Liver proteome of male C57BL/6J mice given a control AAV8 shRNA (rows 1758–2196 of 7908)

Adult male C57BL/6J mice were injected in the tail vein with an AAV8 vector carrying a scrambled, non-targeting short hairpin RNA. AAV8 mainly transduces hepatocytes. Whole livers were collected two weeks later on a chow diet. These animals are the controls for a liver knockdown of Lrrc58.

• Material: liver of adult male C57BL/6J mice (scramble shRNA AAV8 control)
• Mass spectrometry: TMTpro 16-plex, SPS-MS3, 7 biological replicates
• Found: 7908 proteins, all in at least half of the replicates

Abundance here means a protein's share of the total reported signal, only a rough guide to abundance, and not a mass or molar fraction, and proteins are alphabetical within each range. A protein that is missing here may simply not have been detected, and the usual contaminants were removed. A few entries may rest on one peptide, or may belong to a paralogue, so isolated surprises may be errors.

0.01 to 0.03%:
• Abcb10 ATP-binding cassette sub-family B member 10, mitochondrial
• Abcf2 ATP-binding cassette sub-family F member 2
• Abcg2 Broad substrate specificity ATP-binding cassette transporter ABCG2
• Abhd11 sn-1-specific diacylglycerol lipase ABHD11
• Abhd15 Protein ABHD15
• Abraxas2 BRISC complex subunit Abraxas 2
• Acad12 Acyl-Coenzyme A dehydrogenase family, member 12
• Acot7 Cytosolic acyl coenzyme A thioester hydrolase
• Acsm2 Acyl-coenzyme A synthetase ACSM2, mitochondrial
• Acss3 Acyl-CoA synthetase short-chain family member 3, mitochondrial
• Actr2 Actin-related protein 2
• Adss1 Adenylosuccinate synthetase isozyme 1
• Agmat Guanidino acid hydrolase, mitochondrial
• Ahctf1 Protein ELYS
• Ahsa2 Activator of 90 kDa heat shock protein ATPase homolog 2
• Aimp1 Aminoacyl tRNA synthase complex-interacting multifunctional protein 1
• Akap13 A-kinase anchor protein 13
• Akr1c12 Aldo-keto reductase a
• Akr1e2 1,5-anhydro-D-fructose reductase
• Akt2 RAC-beta serine/threonine-protein kinase
• Alg9 Alpha-1,2-mannosyltransferase ALG9
• Alyref THO complex subunit 4
• Ampd2 AMP deaminase 2
• Ank3 Ankyrin-3
• Anxa1 Annexin A1
• Anxa3 Annexin A3
• Ap1m1 AP-1 complex subunit mu-1
• Api5 Apoptosis inhibitor 5
• Apip Methylthioribulose-1-phosphate dehydratase
• Aqp9 Aquaporin-9
• Arfgef2 Brefeldin A-inhibited guanine nucleotide-exchange protein 2
• Arhgap17 Rho GTPase-activating protein 17
• Arhgef1 Rho guanine nucleotide exchange factor 1
• Arhgef7 Rho guanine nucleotide exchange factor 7
• Arid1a AT-rich interactive domain-containing protein 1A
• Arl6ip1 ADP-ribosylation factor-like protein 6-interacting protein 1
• Arpc1a Actin-related protein 2/3 complex subunit 1A
• Atg3 Ubiquitin-like-conjugating enzyme ATG3
• Atp5f1d ATP synthase F(1) complex subunit delta, mitochondrial
• Atp6v0a1 V-type proton ATPase 116 kDa subunit a 1
• Atp6v1c1 V-type proton ATPase subunit C 1
• Atp9a Probable phospholipid-transporting ATPase IIA
• Azgp1 Zinc-alpha-2-glycoprotein
• B2m Beta-2-microglobulin
• Baiap2l1 BAR/IMD domain-containing adapter protein 2-like 1
• Bccip BRCA2 and CDKN1A-interacting protein
• Bche Cholinesterase
• Bcs1l Mitochondrial chaperone BCS1
• Bdh2 Dehydrogenase/reductase SDR family member 6
• Bnip3 BCL2/adenovirus E1B 19 kDa protein-interacting protein 3
• Bpgm Bisphosphoglycerate mutase
• Braf Serine/threonine-protein kinase B-raf
• C7 Complement component C7
• Capza1 F-actin-capping protein subunit alpha-1
• Casp3 Caspase-3
• Casp6 Caspase-6
• Cast Calpastatin
• Ccdc22 Coiled-coil domain-containing protein 22
• Ccdc51 Mitochondrial potassium channel
• Cdh1 Cadherin-1
• Cdk11b Cyclin-dependent kinase 11B
• Cdk5 Cyclin-dependent kinase 5
• Cdk5rap3 CDK5 regulatory subunit-associated protein 3
• Cfi Complement factor I
• Chordc1 Cysteine and histidine-rich domain-containing protein 1
• Clcc1 Chloride channel CLIC-like protein 1
• Cltb Clathrin light chain B
• Cmah Cytidine monophosphate-N-acetylneuraminic acid hydroxylase
• Cmtr1 Cap-specific mRNA (nucleoside-2'-O-)-methyltransferase 1
• Coa7 Cytochrome c oxidase assembly factor 7
• Cog1 Conserved oligomeric Golgi complex subunit 1
• Cog2 Conserved oligomeric Golgi complex subunit 2
• Cog4 Conserved oligomeric Golgi complex subunit 4
• Commd9 COMM domain-containing protein 9
• Cope Coatomer subunit epsilon
• Copg2 Coatomer subunit gamma-2
• Cops5 COP9 signalosome complex subunit 5
• Coq5 2-methoxy-6-polyprenyl-1,4-benzoquinol methylase, mitochondrial
• Coro1a Coronin-1A
• Cryl1 Lambda-crystallin homolog
• Csnk2b Casein kinase II subunit beta
• Ctif CBP80/20-dependent translation initiation factor
• Ctnnbl1 Beta-catenin-like protein 1
• Ctsa Lysosomal protective protein
• Ctsf Cathepsin F
• Ctsh Pro-cathepsin H
• Ctsl Procathepsin L
• Cxadr Coxsackievirus and adenovirus receptor homolog
• Cyb5b Cytochrome b5 type B
• Cybb NADPH oxidase 2
• Cyp2j6 Cytochrome P450 2J6
• Cyp2u1 Cytochrome P450 2U1
• D8Ertd738e Leydig cell tumor 10 kDa protein homolog
• Daam1 Disheveled-associated activator of morphogenesis 1
• Dbi Acyl-CoA-binding protein
• Dbnl Drebrin-like protein
• Dcps m7GpppX diphosphatase
• Ddhd2 Triacylglycerol hydrolase DDHD2
• Ddx6 Probable ATP-dependent RNA helicase DDX6
• Dek Protein DEK
• Dennd4c DENN domain-containing protein 4C
• Denr Density-regulated protein
• Deptor DEP domain-containing mTOR-interacting protein
• Dera Deoxyribose-phosphate aldolase
• Dhcr7 7-dehydrocholesterol reductase
• Dhrs7b Dehydrogenase/reductase SDR family member 7B
• Dhx36 ATP-dependent DNA/RNA helicase DHX36
• Dis3 Exosome complex exonuclease RRP44
• Dis3l2 DIS3-like exonuclease 2
• Dnaja3 DnaJ homolog subfamily A member 3, mitochondrial
• Dnajb4 DnaJ homolog subfamily B member 4
• Dnajc11 DnaJ homolog subfamily C member 11
• Dnajc7 DnaJ homolog subfamily C member 7
• Dnajc8 DnaJ homolog subfamily C member 8
• Drg1 Developmentally-regulated GTP-binding protein 1
• Dst Dystonin
• Ears2 Nondiscriminating glutamyl-tRNA synthetase EARS2, mitochondrial
• Edc4 Enhancer of mRNA-decapping protein 4
• Eif2b3 Eukaryotic translation initiation factor 2B, subunit 3
• Elavl1 ELAV-like protein 1
• Eloc Elongin-C
• Emc1 ER membrane protein complex subunit 1
• Epb41l5 Band 4.1-like protein 5
• Erlin1 Erlin-1
• Erlin2 Erlin-2
• Ermp1 Endoplasmic reticulum metallopeptidase 1
• Esyt2 Extended synaptotagmin-2
• Exoc2 Exocyst complex component 2
• F11r Junctional adhesion molecule A
• F5 Coagulation factor V
• F9 Coagulation factor IX
• Fabp4 Fatty acid-binding protein, adipocyte
• Fads1 Acyl-CoA (8-3)-desaturase
• Faf1 FAS-associated factor 1
• Fam234a Protein FAM234A
• Fcsk L-fucose kinase
• Fermt3 Fermitin family homolog 3
• Fkbp2 Peptidyl-prolyl cis-trans isomerase FKBP2
• Fnbp1 Formin-binding protein 1
• Fto Alpha-ketoglutarate-dependent dioxygenase FTO
• G3bp2 Ras GTPase-activating protein-binding protein 2
• Gaa Lysosomal alpha-glucosidase
• Gar1 H/ACA ribonucleoprotein complex subunit 1
• Gas2 Growth arrest-specific protein 2
• Gba1 Lysosomal acid glucosylceramidase
• Gch1 GTP cyclohydrolase 1
• Gfus GDP-L-fucose synthase
• Gm2a Ganglioside GM2 activator
• Gm45837 Phosphodiesterase
• Gmppa Mannose-1-phosphate guanylyltransferase regulatory subunit alpha
• Gnai2 Guanine nucleotide-binding protein G(i) subunit alpha-2
• Gnl1 Guanine nucleotide-binding protein-like 1
• Gnpnat1 Glucosamine 6-phosphate N-acetyltransferase
• Gosr2 Golgi SNAP receptor complex member 2
• Gpaa1 GPI-anchor transamidase component GPAA1
• Gpld1 Glycosylphosphatidylinositol specific phospholipase D1
• Gps1 COP9 signalosome complex subunit 1
• Gripap1 GRIP1-associated protein 1
• Gstm2 Glutathione S-transferase Mu 2
• Gstm6 Glutathione S-transferase Mu 6
• Gstt2 Glutathione S-transferase theta-2
• H2-D1 H-2 class I histocompatibility antigen, D-B alpha chain
• Hars2 Histidine--tRNA ligase, mitochondrial
• Heatr1 HEAT repeat-containing 1
• Hgs Hepatocyte growth factor-regulated tyrosine kinase substrate
• Hint2 Adenosine 5'-monophosphoramidase HINT2
• Hmbs Porphobilinogen deaminase
• Hnrnpul1 Heterogeneous nuclear ribonucleoprotein U-like protein 1
• Hook3 Protein Hook homolog 3
• Hpn Serine protease hepsin
• Hsd3b3 3 beta-hydroxysteroid dehydrogenase/Delta 5-->4-isomerase type 3
• Htatsf1 17S U2 SnRNP complex component HTATSF1
• Htt Huntingtin
• Ido2 Indoleamine 2,3-dioxygenase 2
• Ighg2b Immunoglobulin heavy constant gamma 2B
• Igtp Immunity-related GTPase family M protein 3
• Impa1 Inositol-1-monophosphatase
• Inf2 Inverted formin-2
• Inpp1 Inositol polyphosphate 1-phosphatase
• Inpp5f Phosphatidylinositide phosphatase SAC2
• Insr Insulin receptor
• Ints1 Integrator complex subunit 1
• Ipo4 Importin-4
• Ipo9 Importin-9
• Irgm1 Immunity-related GTPase family M protein 1
• Isoc2b Isochorismatase domain-containing protein 2B
• Ist1 IST1 homolog
• Itsn2 Intersectin-2
• Jak1 Tyrosine-protein kinase
• Kank2 KN motif and ankyrin repeat domain-containing protein 2
• Khdrbs1 KH domain-containing, RNA-binding, signal transduction-associated protein 1
• L3hypdh Trans-L-3-hydroxyproline dehydratase
• Ldah Lipid droplet-associated hydrolase
• Ldlrap1 Low density lipoprotein receptor adapter protein 1
• Lgals9 Galectin-9
• Lipe Hormone-sensitive lipase
• Lnpep Leucyl-cystinyl aminopeptidase
• Luc7l2 Putative RNA-binding protein Luc7-like 2
• Luc7l3 Luc7-like protein 3
• Lum Lumican
• Lyn Tyrosine-protein kinase Lyn
• Magohb Protein mago nashi homolog 2
• Magt1 Dolichyl-diphosphooligosaccharide--protein glycosyltransferase subunit MAGT1
• Man1a1 Mannosyl-oligosaccharide 1,2-alpha-mannosidase IA
• Man2b2 Epididymis-specific alpha-mannosidase
• Map2k1 Dual specificity mitogen-activated protein kinase kinase 1
• Map2k3 Dual specificity mitogen-activated protein kinase kinase 3
• Mcat Malonyl-CoA-acyl carrier protein transacylase, mitochondrial
• Mfn1 Mitofusin-1
• Mgam Maltase-glucoamylase
• Mlxipl Carbohydrate-responsive element-binding protein
• Mon2 Protein MON2 homolog
• Mpc2 Mitochondrial pyruvate carrier 2
• Mrpl13 Large ribosomal subunit protein uL13m
• Mrpl15 Large ribosomal subunit protein uL15m
• Mrpl16 Large ribosomal subunit protein uL16m
• Mrpl2 Large ribosomal subunit protein uL2m
• Mrpl20 Large ribosomal subunit protein bL20m
• Mrpl24 Large ribosomal subunit protein uL24m
• Mrpl37 Large ribosomal subunit protein mL37
• Mrpl4 Large ribosomal subunit protein uL4m
• Mrpl46 Large ribosomal subunit protein mL46
• Mrps27 Small ribosomal subunit protein mS27
• Mrto4 mRNA turnover protein 4 homolog
• Mtap S-methyl-5'-thioadenosine phosphorylase
• Mtatp6 ATP synthase F(0) complex subunit a
• Mtif2 Translation initiation factor IF-2, mitochondrial
• Mtx2 Metaxin-2
• Mug2 Murinoglobulin-2
• Mup3 Major urinary protein 25
• Myo9b Unconventional myosin-IXb
• Nae1 NEDD8-activating enzyme E1 regulatory subunit
• Naga Alpha-N-acetylgalactosaminidase
• Nap1l1 Nucleosome assembly protein 1-like 1
• Nasp Nuclear autoantigenic sperm protein
• Nat10 RNA cytidine acetyltransferase
• Ndufa12 NADH dehydrogenase [ubiquinone] 1 alpha subcomplex subunit 12
• Ndufaf1 Complex I intermediate-associated protein 30, mitochondrial
• Ndufaf2 NADH dehydrogenase [ubiquinone] 1 alpha subcomplex assembly factor 2
• Ndufb9 NADH dehydrogenase [ubiquinone] 1 beta subcomplex subunit 9
• Ndufv3 NADH dehydrogenase [ubiquinone] flavoprotein 3, mitochondrial
• Necap1 Adaptin ear-binding coat-associated protein 1
• Nek9 Serine/threonine-protein kinase Nek9
• Ngef Ephexin-1
• Ngly1 Peptide-N(4)-(N-acetyl-beta-glucosaminyl)asparagine amidase
• Nmral1 NmrA-like family domain-containing protein 1
• Nmt2 Glycylpeptide N-tetradecanoyltransferase 2
• Npepl1 Probable aminopeptidase NPEPL1
• Nras GTPase NRas
• Nubpl Iron-sulfur cluster transfer protein NUBPL
• Nudcd1 NudC domain-containing protein 1
• Nudt21 Cleavage and polyadenylation specificity factor subunit 5
• Nufip2 FMR1-interacting protein NUFIP2
• Nup50 Nuclear pore complex protein Nup50
• Nup54 Nuclear pore complex protein Nup54
• Ociad1 OCIA domain-containing protein 1
• Ociad2 OCIA domain-containing protein 2
• Odr4 Protein odr-4 homolog
• Oga Protein O-GlcNAcase
• Ogt UDP-N-acetylglucosamine--peptide N-acetylglucosaminyltransferase 110 kDa subunit
• Optn Optineurin
• Osbpl1a Oxysterol-binding protein-related protein 1
• Osbpl8 Oxysterol-binding protein-related protein 8
• Oxsr1 Serine/threonine-protein kinase OSR1
• Pacsin3 Protein kinase C and casein kinase II substrate protein 3
• Pald1 Paladin
• Palld Palladin
• Papss1 Bifunctional 3'-phosphoadenosine 5'-phosphosulfate synthase 1
• Pbld2 Phenazine biosynthesis-like domain-containing protein 2
• Pcbp2 Poly(rC)-binding protein 2
• Pdxk Pyridoxal kinase
• Pemt Phosphatidylethanolamine N-methyltransferase
• Pex1 Peroxisomal ATPase PEX1
• Pex14 Peroxisomal membrane protein PEX14
• Pex19 Peroxisomal biogenesis factor 19
• Pex5 Peroxisomal targeting signal 1 receptor
• Pfas Phosphoribosylformylglycinamidine synthase
• Pgm2 Phosphopentomutase
• Pgrmc2 Membrane-associated progesterone receptor component 2
• Phf3 PHD finger protein 3
• Phka2 Phosphorylase b kinase regulatory subunit alpha, liver isoform
• Pik3ap1 Phosphoinositide 3-kinase adapter protein 1
• Pmpcb Mitochondrial-processing peptidase subunit beta
• Pnpla8 Calcium-independent phospholipase A2-gamma
• Poldip3 Polymerase delta-interacting protein 3
• Pon2 Serum paraoxonase/arylesterase 2
• Ppfibp1 Liprin-beta-1
• Ppox Protoporphyrinogen oxidase
• Ppp1cc Serine/threonine-protein phosphatase PP1-gamma catalytic subunit
• Ppp1r10 Serine/threonine-protein phosphatase 1 regulatory subunit 10
• Ppp1r7 Protein phosphatase 1 regulatory subunit 7
• Ppp2ca Serine/threonine-protein phosphatase 2A catalytic subunit alpha isoform
• Ppp2r5e Serine/threonine-protein phosphatase 2A 56 kDa regulatory subunit epsilon isoform
• Ppp5c Serine/threonine-protein phosphatase 5
• Ppp6c Serine/threonine-protein phosphatase 6 catalytic subunit
• Ppp6r1 Serine/threonine-protein phosphatase 6 regulatory subunit 1
• Preb Guanine nucleotide-exchange factor SEC12
• Prkar1a cAMP-dependent protein kinase type I-alpha regulatory subunit
• Prmt1 Protein arginine N-methyltransferase 1
• Prmt5 Protein arginine N-methyltransferase 5
• Proc Vitamin K-dependent protein C
• Prp4k Serine/threonine-protein kinase PRP4 homolog
• Prpf19 Pre-mRNA-processing factor 19
• Prpf3 U4/U6 small nuclear ribonucleoprotein Prp3
• Prpsap1 Phosphoribosyl pyrophosphate synthase-associated protein 1
• Psip1 PC4 and SFRS1-interacting protein
• Psmb1 Proteasome subunit beta type-1
• Psmd9 26S proteasome non-ATPase regulatory subunit 9
• Ptges3 Prostaglandin E synthase 3
• Ptgr3 Prostaglandin reductase-3
• Ptpa Serine/threonine-protein phosphatase 2A activator
• Rab18 Ras-related protein Rab-18
• Rab32 Ras-related protein Rab-32
• Rab3gap2 Rab3 GTPase-activating protein non-catalytic subunit
• Rab5c Ras-related protein Rab-5C
• Rab9a Ras-related protein Rab-9A
• Rad50 DNA repair protein RAD50
• Rap1b Ras-related protein Rap-1b
• Rbbp6 E3 ubiquitin-protein ligase RBBP6
• Rbbp9 Serine hydrolase RBBP9
• Rbm27 RNA-binding protein 27
• Rbm39 RNA-binding protein 39
• Reps1 RalBP1-associated Eps domain-containing protein 1
• Rheb GTP-binding protein Rheb
• Rhot1 Mitochondrial Rho GTPase 1
• Rhot2 Mitochondrial Rho GTPase 2
• Ripk1 Receptor-interacting serine/threonine-protein kinase 1
• Rmdn1 Regulator of microtubule dynamics protein 1
• Rnaset2b Ribonuclease T2-B
• Rnf114 E3 ubiquitin-protein ligase RNF114
• Rnf20 E3 ubiquitin-protein ligase BRE1A
• Rnmt mRNA cap guanine-N(7) methyltransferase
• Rpa1 Replication protein A 70 kDa DNA-binding subunit
• Rps23 Small ribosomal subunit protein uS12
• Rps26 Small ribosomal subunit protein eS26
• Rps6ka1 Ribosomal protein S6 kinase alpha-1
• Rps7 Small ribosomal subunit protein eS7
• Rtn1 Reticulon-1
• Safb Scaffold attachment factor B1
• Sart1 U4/U6.U5 tri-snRNP-associated protein 1
• Scfd2 Sec1 family domain-containing protein 2
• Sco1 Protein SCO1 homolog, mitochondrial
• Scrn2 Secernin-2
• Sdf2l1 Stromal cell-derived factor 2-like protein 1
• Sdr39u1 Epimerase family protein SDR39U1
• Septin10 Septin-10
• Serpinb1a Leukocyte elastase inhibitor A
• Serping1 Plasma protease C1 inhibitor
• Setd3 Actin-histidine N-methyltransferase
• Sfxn5 Sideroflexin-5
• Sh3bgrl Adapter Sh3bgrl
• Shroom2 Protein Shroom2
• Sirt2 NAD-dependent protein deacetylase sirtuin-2
• Skp1 S-phase kinase-associated protein 1
• Slc25a11 Mitochondrial 2-oxoglutarate/malate carrier protein
• Slc25a45 Solute carrier family 25 member 45
• Slc27a4 Long-chain fatty acid transport protein 4
• Slc33a1 Acetyl-coenzyme A transporter 1
• Slc38a3 Sodium-coupled neutral amino acid transporter 3
• Sltm SAFB-like transcription modulator
• Smarca5 SWI/SNF-related matrix-associated actin-dependent regulator of chromatin subfamily A member 5
• Snap47 Synaptosomal-associated protein 47
• Snrpa U1 small nuclear ribonucleoprotein A
• Snw1 SNW domain-containing protein 1
• Snx12 Sorting nexin-12
• Snx4 Sorting nexin-4
• Snx6 Sorting nexin-6
• Snx9 Sorting nexin-9
• Srm Spermidine synthase
• Srp9 Signal recognition particle 9 kDa protein
• Srsf4 Serine/arginine-rich splicing factor 4
• Srsf5 Serine/arginine-rich splicing factor 5
• Ssbp1 Single-stranded DNA binding protein 1
• Stam Signal transducing adapter molecule 1
• Stat6 Signal transducer and transcription activator 6
• Steap3 Metalloreductase STEAP3
• Steap4 Metalloreductase STEAP4
• Strn3 Striatin-3
• Stx5 Syntaxin-5
• Sugct Succinyl-CoA:glutarate CoA-transferase
• Sugt1 Protein SGT1 homolog
• Supt6h Transcription elongation factor SPT6
• Supv3l1 ATP-dependent RNA helicase SUPV3L1, mitochondrial
• Syap1 Synapse-associated protein 1
• Synj2bp Synaptojanin-2-binding protein
• Tars2 Threonine--tRNA ligase, mitochondrial
• Tat Tyrosine aminotransferase
• Tbc1d9b TBC1 domain family member 9B
• Tbrg4 FAST kinase domain-containing protein 4
• Tcof1 Treacle protein
• Tep1 Telomerase protein component 1
• Thbs1 Thrombospondin-1
• Thop1 Thimet oligopeptidase
• Tmem205 Transmembrane protein 205
• Tmem30a Cell cycle control protein 50A
• Tmem33 Transmembrane protein 33
• Tmlhe Trimethyllysine dioxygenase, mitochondrial
• Tmpo Lamina-associated polypeptide 2, isoforms beta/delta/epsilon/gamma
• Tmtc3 Protein O-mannosyl-transferase TMTC3
• Tns2 Tensin-2
• Tor1a Torsin-1A
• Tpd52 Tumor protein D52
• Tpp1 Tripeptidyl-peptidase 1
• Trappc12 Trafficking protein particle complex subunit 12
• Trip12 E3 ubiquitin-protein ligase TRIP12
• Trip4 Activating signal cointegrator 1
• Trmt10c tRNA methyltransferase 10 homolog C
• Trmt2a tRNA (uracil-5-)-methyltransferase homolog A
• Trnt1 CCA tRNA nucleotidyltransferase 1, mitochondrial
• Tsfm Elongation factor Ts, mitochondrial
• Ttc36 Tetratricopeptide repeat protein 36
• Txlna Alpha-taxilin
• Txndc17 Thioredoxin domain-containing protein 17
• U2surp U2 snRNP-associated SURP motif-containing protein
• Uap1 UDP-N-acetylhexosamine pyrophosphorylase
• Ube2k Ubiquitin-conjugating enzyme E2 K
• Ube2v2 Ubiquitin-conjugating enzyme E2 variant 2
• Ubfd1 Ubiquitin domain-containing protein UBFD1
• Ufsp2 Ufm1-specific protease 2
• Uqcrq Cytochrome b-c1 complex subunit 8
• Usp16 Ubiquitin carboxyl-terminal hydrolase 16
• Wapl Wings apart-like protein homolog
• Washc2 WASH complex subunit 2
• Wdr5 WD repeat-containing protein 5
• Wdr82 WD repeat-containing protein 82
• Wrnip1 ATPase WRNIP1
• Xpo5 Exportin-5
• Xrcc5 X-ray repair cross-complementing protein 5
• Xrcc6 X-ray repair cross-complementing protein 6
• Xrn2 5'-3' exoribonuclease 2
• Ykt6 Synaptobrevin homolog YKT6
• Ywhab 14-3-3 protein beta/alpha
• Ywhah 14-3-3 protein eta
• Zbtb20 Zinc finger and BTB domain-containing protein 20
• Zc3h18 Zinc finger CCCH domain-containing protein 18
• Zc3h7b Zinc finger CCCH type-containing 7B
• Zfyve1 Zinc finger FYVE domain-containing protein 1
• Znf622 Cytoplasmic 60S subunit biogenesis factor ZNF622
• Zpr1 Zinc finger protein ZPR1